Otud4 (ubiquitinyl hydrolase 1) in Rattus norvegicus [F1M7Q7]

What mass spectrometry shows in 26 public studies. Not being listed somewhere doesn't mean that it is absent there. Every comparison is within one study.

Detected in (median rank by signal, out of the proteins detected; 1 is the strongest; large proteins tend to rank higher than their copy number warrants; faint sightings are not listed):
heart primordium: no. 1100 of 7200 (1 study)
primitive heart tube: no. 1200 of 7100 (1 study)
PC12 cells: no. 1100 of 3900 (1 study)
right ventricle: no. 2000 of 5300 (1 study)
spermatids: no. 1800 of 4200 (1 study)
spermatocytes: no. 2000 of 4300 (1 study)
liver: no. 2300 of 5900 (2 studies, 1300 to 3400)
left ventricle: no. 2300 of 5400 (1 study)
skeletal muscle: no. 2000 of 3400 (1 study)
INS-1 cells: no. 2400 of 5000 (1 study)
right atrium: no. 2700 of 5700 (1 study)
testis: no. 2700 of 5600 (1 study)
heart: no. 2800 of 5500 (4 studies, 1400 to 3100)
cultured neuronal cells: no. 3100 of 6300 (1 study)
lung: no. 3500 of 7600 (2 studies, 3300 to 3800)
left atrium: no. 3100 of 5600 (1 study)
thymus: no. 2500 of 3800 (1 study)
R28 cells: no. 2700 of 4200 (1 study)
heart left ventricle: no. 2700 of 3900 (1 study)
cardiomyocytes: no. 3200 of 5500 (1 study)
Sertoli cells: no. 2900 of 4400 (1 study)
NR8383 cells: no. 3400 of 6000 (1 study)
neurointermediate lobe of pituitary: no. 3900 of 7400 (2 studies, 3700 to 4000)
submandibular gland: no. 3300 of 4700 (1 study)
glomerulus: no. 3800 of 6200 (1 study)
nucleus accumbens: no. 3900 of 5900 (2 studies, 2900 to 4900)
INS-1E cells: no. 5300 of 10000 (1 study)

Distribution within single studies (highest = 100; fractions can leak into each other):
right ventricle 100, left ventricle 89, right atrium 52, left atrium 42
skeletal muscle 100, testis 68, lung 46, kidney 29

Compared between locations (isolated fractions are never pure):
cytoplasm vs total lysate [Rattus norvegicus INS-1E cells]: 2.1x lower (n=3)
left atrium vs left ventricle [heart tissue of rats]: 2.1x lower (n=3)
right atrium vs right ventricle [heart tissue of rats]: 1.9x lower (n=3)
leg muscle vs kidney [Rattus norvegicus]: 3.3x higher (n=4)
testis vs kidney [Rattus norvegicus]: 2.4x higher (n=4)

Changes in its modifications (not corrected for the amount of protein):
S917 and/or S923 phosphorylation (F1M7Q7): aripiprazole vs untreated [differentiated rat L6 myotubes]: 1.6x higher (n=4)
S917 and/or S923 phosphorylation (F1M7Q7): hyperosmotic stress vs untreated [differentiated rat L6 myotubes]: 1.6x higher (n=3)
S920 phosphorylation (F1M7Q7): DNP vs untreated [differentiated rat L6 myotubes]: 2.4x higher (n=4)
S920 phosphorylation (F1M7Q7): aripiprazole vs untreated [differentiated rat L6 myotubes]: 2.2x higher (n=4)
S920 phosphorylation (F1M7Q7): hyperosmotic stress vs untreated [differentiated rat L6 myotubes]: 2.7x higher (n=3)